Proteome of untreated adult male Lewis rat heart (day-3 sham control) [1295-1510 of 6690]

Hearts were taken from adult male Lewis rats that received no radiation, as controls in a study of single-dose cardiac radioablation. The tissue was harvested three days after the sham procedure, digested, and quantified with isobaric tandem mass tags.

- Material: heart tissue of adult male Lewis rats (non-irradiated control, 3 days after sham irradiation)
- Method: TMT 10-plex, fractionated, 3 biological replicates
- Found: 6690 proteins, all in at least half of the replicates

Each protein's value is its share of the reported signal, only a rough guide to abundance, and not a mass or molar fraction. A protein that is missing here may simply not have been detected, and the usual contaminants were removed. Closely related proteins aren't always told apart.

1295. Bag2 Bag2 protein — 0.013%
1296. Lactb Lactamase, beta — 0.013%
1297. Pam Peptidylglycine alpha-amidating monooxygenase — 0.013%
1298. Wnk1 Serine/threonine-protein kinase WNK1 — 0.013%
1299. Tardbp RCG31562, isoform CRA_c — 0.013%
1300. Myo6 Myosin VI — 0.013%
1301. Mrps31 Small ribosomal subunit protein mS31 — 0.013%
1302. Rps20 Small ribosomal subunit protein uS10 — 0.013%
1303. Sync Syncoilin (Predicted) — 0.013%
1304. Etf1 Eukaryotic peptide chain release factor subunit 1 — 0.013%
1305. Myof Myoferlin — 0.013%
1306. Foxred1 FAD-dependent oxidoreductase domain-containing protein 1 — 0.013%
1307. Adk Adenosine kinase — 0.013%
1308. Pacsin3 Protein kinase C and casein kinase substrate in neurons 3 — 0.013%
1309. Aimp1 Aminoacyl tRNA synthetase complex-interacting multifunctional protein 1 — 0.013%
1310. Bgn Biglycan — 0.013%
1311. Hbs1l HBS1-like protein — 0.013%
1312. Atxn2 Ataxin 2 — 0.013%
1313. Trak1 Similar to 106 kDa O-GlcNAc transferase-interacting protein (Predicted), isoform CRA_a — 0.013%
1314. Sf3a1 Splicing factor 3a, subunit 1 — 0.013%
1315. Ap1b1 AP complex subunit beta — 0.013%
1316. Clint1 Clathrin interactor 1 — 0.013%
1317. Cdc42 Cell division control protein 42 homolog — 0.013%
1318. Cyfip1 Cytoplasmic FMR1-interacting protein — 0.013%
1319. Tpm1 Tropomyosin alpha-1 chain — 0.013%
1320. Lta4h Leukotriene A-4 hydrolase — 0.013%
1321. Msi2 Musashi RNA-binding protein 2 — 0.013%
1322. Scrn3 Secernin 3 — 0.013%
1323. Inpp5a Inositol polyphosphate-5-phosphatase A — 0.013%
1324. Mapkapk2 Mitogen-activated protein kinase-activated protein kinase-2 — 0.013%
1325. Psmd4 Antisecretory factor — 0.012%
1326. Niban2 Protein Niban 2 — 0.012%
1327. Grsf1 G-rich RNA sequence-binding factor 1 — 0.012%
1328. Eif3i Eukaryotic translation initiation factor 3 subunit I — 0.012%
1329. Parva Alpha-parvin — 0.012%
1330. Ago2 Protein argonaute-2 — 0.012%
1331. Rps6ka3 Ribosomal protein S6 kinase — 0.012%
1332. Gsk3b Glycogen synthase kinase-3 beta — 0.012%
1333. Aldh3a2 Aldehyde dehydrogenase — 0.012%
1334. Tmx2 Thioredoxin-related transmembrane protein 2 — 0.012%
1335. Rala Ras-related protein Ral-A — 0.012%
1336. Dock7 Dedicator of cytokinesis 7 — 0.012%
1337. Glrx3 Glutaredoxin-3 — 0.012%
1338. Klc1 Kinesin light chain 1 — 0.012%
1339. Ppp1r7 Protein phosphatase 1 regulatory subunit 7 — 0.012%
1340. Ttc37 Tetratricopeptide repeat domain 37 — 0.012%
1341. Cacna1c Voltage-dependent L-type calcium channel subunit alpha — 0.012%
1342. Ghitm Growth hormone-inducible transmembrane protein — 0.012%
1343. Ndufa3-ps3 NADH dehydrogenase [ubiquinone] 1 alpha subcomplex subunit 3 — 0.012%
1344. Mrps35 Mitochondrial ribosomal protein S35 — 0.012%
1345. Apobec2 Apolipoprotein B editing complex 2 (Predicted), isoform CRA_a — 0.012%
1346. Akap12 A-kinase anchor protein 12 — 0.012%
1347. Lamp1 Lysosome-associated membrane glycoprotein 1 — 0.012%
1348. Optn Optineurin — 0.012%
1349. Ablim2 Actin-binding LIM protein 2 — 0.012%
1350. Tnks1bp1 Tankyrase 1-binding protein 1 — 0.012%
1351. Cdv3 Protein CDV3 homolog — 0.012%
1352. LOC367586 LOC367586 protein — 0.012%
1353. Ecsit Evolutionarily conserved signaling intermediate in Toll pathway, mitochondrial — 0.012%
1354. Actn3 Actn3 protein — 0.012%
1355. Ipo7 Importin 7 — 0.012%
1356. Rnf123 E3 ubiquitin-protein ligase RNF123 — 0.012%
1357. Pi4k2a Phosphatidylinositol 4-kinase type 2-alpha — 0.012%
1358. Sorbs1 Sorbin and SH3 domain-containing protein 1 — 0.012%
1359. Shroom3 Shroom family member 3 — 0.012%
1360. Copg1 Coatomer subunit gamma-1 — 0.012%
1361. Mthfd1l Methylenetetrahydrofolate dehydrogenase (NADP+-dependent) 1-like — 0.012%
1362. Itsn1 Intersectin-1 — 0.012%
1363. Sars2 Seryl-tRNA synthetase 2 (Predicted) — 0.012%
1364. Rbbp7 Histone-binding protein RBBP7 — 0.012%
1365. Abcb10 ATP-binding cassette subfamily B member 10 — 0.012%
1366. Pacs1 Phosphofurin acidic cluster sorting protein 1 — 0.012%
1367. Rabggta Geranylgeranyl transferase type-2 subunit alpha — 0.012%
1368. Fkbp8 Peptidyl-prolyl cis-trans isomerase FKBP8 — 0.012%
1369. Perm1 PPARGC1 and ESRR-induced regulator, muscle 1 — 0.012%
1370. Dusp3 Dual-specificity phosphatase 3 — 0.012%
1371. Cavin3 Caveolae-associated protein 3 — 0.012%
1372. Smtn RCG35999, isoform CRA_a — 0.012%
1373. Rac1 Ras-related C3 botulinum toxin substrate 1 — 0.012%
1374. Ctps1 CTP synthase — 0.012%
1375. Hist1h1c Histone cluster 1 H1 family member c — 0.012%
1376. Pnp Purine nucleoside phosphorylase — 0.012%
1377. Pex19 Peroxisomal biogenesis factor 19 — 0.012%
1378. Dctn3 Dynactin subunit 3 — 0.012%
1379. pRM10 Nucleic acid binding factor pRM10 — 0.012%
1380. Rpl36a Large subunit ribosomal protein L36a, isoform CRA_a — 0.012%
1381. Elp1 Elongator complex protein 1 — 0.012%
1382. Gpt Alanine aminotransferase 1 — 0.012%
1383. G3bp1 G3BP stress granule assembly factor 1 — 0.012%
1384. Rps15 Small ribosomal subunit protein uS19 — 0.012%
1385. Ccdc47 PAT complex subunit CCDC47 — 0.012%
1386. Mrps15 Small ribosomal subunit protein uS15m — 0.012%
1387. Ap1m1 AP-1 complex subunit mu-1 — 0.012%
1388. Col4a1 Collagen type IV alpha 1 chain — 0.012%
1389. Fkbp1a Peptidyl-prolyl cis-trans isomerase FKBP1A — 0.012%
1390. Stt3a STT3A, catalytic subunit of the oligosaccharyltransferase complex — 0.012%
1391. Rsu1 Ras suppressor protein 1 — 0.012%
1392. Lbr Lamin-B receptor — 0.012%
1393. Prps1 Ribose-phosphate pyrophosphokinase 1 — 0.012%
1394. Tmem143 Transmembrane protein 143 — 0.012%
1395. Sqor Sqrdl protein — 0.012%
1396. Myh4 Myosin-4 — 0.012%
1397. Map2k1 Dual specificity mitogen-activated protein kinase kinase 1 — 0.012%
1398. Efr3a EFR3 homolog A — 0.012%
1399. Slc30a9 — 0.012%
1400. Mrpl38 Large ribosomal subunit protein mL38 — 0.012%
1401. Dhodh Dihydroorotate dehydrogenase (quinone), mitochondrial — 0.012%
1402. Lpp Lipoma-preferred partner homolog — 0.012%
1403. Pabpc1 Polyadenylate-binding protein 1 — 0.012%
1404. COI Cytochrome c oxidase subunit 1 — 0.012%
1405. Slc25a22 Mitochondrial glutamate carrier 1 — 0.012%
1406. Shank3 SH3 and multiple ankyrin repeat domains protein 3 — 0.012%
1407. Papln Papilin, proteoglycan-like sulfated glycoprotein — 0.012%
1408. Psme2 Proteasome activator complex subunit 2 — 0.012%
1409. Setd3 Actin-histidine N-methyltransferase — 0.012%
1410. Cobll1 Cordon-bleu WH2 repeat protein-like 1 — 0.012%
1411. Uba6 Similar to RIKEN cDNA 5730469D23 (Predicted) — 0.012%
1412. Fxr2 FMR1 autosomal homolog 2 — 0.012%
1413. Ube2m Ubiquitin-conjugating enzyme E2M — 0.012%
1414. Ilf3 Interleukin enhancer-binding factor 3 — 0.012%
1415. Bzw1 eIF5-mimic protein 2 — 0.012%
1416. Arpc1b Actin-related protein 2/3 complex subunit 1B — 0.012%
1417. D3ZJD3 Uncharacterized protein — 0.012%
1418. Mtdh Protein LYRIC — 0.012%
1419. Polr2b DNA-directed RNA polymerase subunit beta — 0.012%
1420. Osbpl6 Oxysterol-binding protein — 0.012%
1421. Mpp7 MAGUK p55 subfamily member 7 — 0.012%
1422. Trim25 Tripartite motif-containing 25 — 0.012%
1423. Farsa Phenylalanine--tRNA ligase alpha subunit — 0.012%
1424. Rtca RNA 3'-terminal phosphate cyclase — 0.012%
1425. Csrp1 Cysteine and glycine-rich protein 1 — 0.012%
1426. Eif3e Eukaryotic translation initiation factor 3 subunit E — 0.012%
1427. Mrpl13 Mitochondrial ribosomal protein L13 — 0.012%
1428. Parvb Parvin, beta — 0.012%
1429. Psmd8 Proteasome 26S subunit, non-ATPase 8 — 0.012%
1430. Ndufb2 NADH dehydrogenase (Ubiquinone) 1 beta subcomplex, 2 (Predicted), isoform CRA_b — 0.012%
1431. Erp29 Endoplasmic reticulum resident protein 29 — 0.012%
1432. Pnpo Pyridoxine-5'-phosphate oxidase — 0.012%
1433. Hmox2 Heme oxygenase 2 — 0.012%
1434. Stxbp1 Syntaxin-binding protein 1 — 0.012%
1435. Yars2 Tyrosine--tRNA ligase, mitochondrial — 0.012%
1436. Mfge8 Lactadherin — 0.011%
1437. Trappc8 Similar to TRS85 homolog (Predicted) — 0.011%
1438. Pdf Peptide deformylase — 0.011%
1439. Mrps23 Mitochondrial ribosomal protein S23 — 0.011%
1440. Uqcc1 RCG37273, isoform CRA_a — 0.011%
1441. Pdlim7 PDZ and LIM domain protein 7 — 0.011%
1442. Pdlim4 PDZ and LIM domain protein 4 — 0.011%
1443. Sept8 Septin 8 (Predicted) — 0.011%
1444. Epb41l1 Band 4.1-like protein 1 — 0.011%
1445. Exoc8 Exocyst complex component 8 — 0.011%
1446. Ptgfrn Prostaglandin F2 receptor negative regulator — 0.011%
1447. Cep131 5-azacytidine induced gene 1 (Predicted), isoform CRA_a — 0.011%
1448. Fry Furry-like protein — 0.011%
1449. Pcyox1 Prenylcysteine oxidase 1 — 0.011%
1450. Ciao3 Cytosolic iron-sulfur assembly component 3 — 0.011%
1451. Sec62 Translocation protein SEC62 — 0.011%
1452. Ddah2 Putative hydrolase DDAH2 — 0.011%
1453. Psmb3 Proteasome subunit beta type-3 — 0.011%
1454. Git1 ARF GTPase-activating protein GIT1 — 0.011%
1455. Csnk2a1 Casein kinase II subunit alpha — 0.011%
1456. Ube2l3 Ube2l3 protein — 0.011%
1457. Sec13 Protein SEC13 homolog — 0.011%
1458. Pdp1 [Pyruvate dehydrogenase [acetyl-transferring]]-phosphatase 1, mitochondrial — 0.011%
1459. Timm10 Mitochondrial import inner membrane translocase subunit Tim10 — 0.011%
1460. Golga2 Golgin subfamily A member 2 — 0.011%
1461. Cnot1 CCR4-NOT transcription complex, subunit 1 — 0.011%
1462. Lima1 LIM domain and actin-binding protein 1 — 0.011%
1463. Klc4 Kinesin light chain 4 — 0.011%
1464. Psma5 Proteasome subunit alpha type — 0.011%
1465. Rps5 40S ribosomal protein S5 — 0.011%
1466. Scn7a Sodium channel protein type 7 subunit alpha — 0.011%
1467. Tmed2 Transmembrane emp24 domain-containing protein 2 — 0.011%
1468. Golim4 Golgi integral membrane protein 4 — 0.011%
1469. Hnrnpdl Heterogeneous nuclear ribonucleoprotein D-like — 0.011%
1470. Smarca2 SWI/SNF-related, matrix-associated, actin-dependent regulator of chromatin, subfamily a, member 2 — 0.011%
1471. Mrps9 Mrps9 protein — 0.011%
1472. Psip1 PC4 and SFRS1 interacting protein 1 — 0.011%
1473. Paics Bifunctional phosphoribosylaminoimidazole carboxylase/phosphoribosylaminoimidazole succinocarboxamide synthetase — 0.011%
1474. Atp6v1b2 V-type proton ATPase subunit B, brain isoform — 0.011%
1475. Nrdc Nardilysin — 0.011%
1476. Sh3kbp1 SH3 domain-containing kinase-binding protein 1 — 0.011%
1477. Anxa7 Annexin — 0.011%
1478. Add1 Adducin 1 (Alpha), isoform CRA_b — 0.011%
1479. Serpinf1 Alpha-2 antiplasmin — 0.011%
1480. Rai14 Ankycorbin — 0.011%
1481. Acsl6 Long-chain-fatty-acid--CoA ligase 6 — 0.011%
1482. Pnpla8 Calcium-independent phospholipase A2-gamma — 0.011%
1483. Flad1 FAD synthase — 0.011%
1484. Gsta4 Glutathione S-transferase alpha 4 — 0.011%
1485. Mapk14 Mitogen-activated protein kinase — 0.011%
1486. LOC100362366 40S ribosomal protein S17-like — 0.011%
1487. Ufd1 Ubiquitin recognition factor in ER-associated degradation protein 1 — 0.011%
1488. Daam1 Dishevelled associated activator of morphogenesis 1 (Predicted) — 0.011%
1489. Nhlrc2 NHL repeat containing 2 (Predicted) — 0.011%
1490. Skiv2l Ski2-like RNA helicase — 0.011%
1491. Pecr Peroxisomal trans-2-enoyl-CoA reductase — 0.011%
1492. Mtfr1l Mitochondrial fission regulator 1-like — 0.011%
1493. Top1 DNA topoisomerase 1 — 0.011%
1494. Lcp1 Lymphocyte cytosolic protein 1 — 0.011%
1495. Cacybp Calcyclin-binding protein — 0.011%
1496. Sars1 Serine--tRNA ligase, cytoplasmic — 0.011%
1497. Gss Glutathione synthetase — 0.011%
1498. Ca2 Carbonic anhydrase 2 — 0.011%
1499. Oat Ornithine aminotransferase, mitochondrial — 0.011%
1500. Tmed10 Transmembrane emp24 domain-containing protein 10 — 0.011%
1501. Srpra SRP receptor subunit alpha — 0.011%
1502. Fbln5 Fibulin-5 — 0.011%
1503. Pter N-acetyltaurine hydrolase — 0.011%
1504. Mrps5 Mitochondrial ribosomal protein S5 — 0.011%
1505. Nbas Neuroblastoma-amplified sequence — 0.011%
1506. Mrpl1 Mitochondrial ribosomal protein L1 (Predicted) — 0.011%
1507. LOC103689954 Ectonucleoside triphosphate diphosphohydrolase 1 — 0.011%
1508. Ddost Dolichyl-diphosphooligosaccharide--protein glycosyltransferase 48 kDa subunit — 0.011%
1509. Prpf6 Pre-mRNA-processing factor 6 — 0.011%
1510. Cacnb2 Voltage-dependent L-type calcium channel subunit beta-2 — 0.011%